**Gamma hydroxybutyrate dehydrogenase-like protein (Os02g0562700), Oryza sativa**

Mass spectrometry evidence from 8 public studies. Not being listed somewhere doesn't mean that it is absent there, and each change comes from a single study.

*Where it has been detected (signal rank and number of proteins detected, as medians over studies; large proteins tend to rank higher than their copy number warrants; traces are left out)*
- seedling; no. 470 of 4200 (1 study)
- leaf; no. 950 of 7500 (5 studies, 740 to 2600)
- shoot (Oryza sativa with Rhizoctonia solani); no. 760 of 4300 (1 study)
- cultured cells; no. 520 of 1900 (1 study)
- shoot; no. 810 of 4300 (1 study)
- seed; no. 3800 of 6000 (1 study)

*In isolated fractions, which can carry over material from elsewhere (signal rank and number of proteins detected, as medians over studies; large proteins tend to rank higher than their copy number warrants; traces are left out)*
- shoot, extracellular vesicles; no. 1100 of 3900 (1 study)

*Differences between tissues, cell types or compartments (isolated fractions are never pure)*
- Oryza sativa; seed vs leaf: 2x lower (n=3)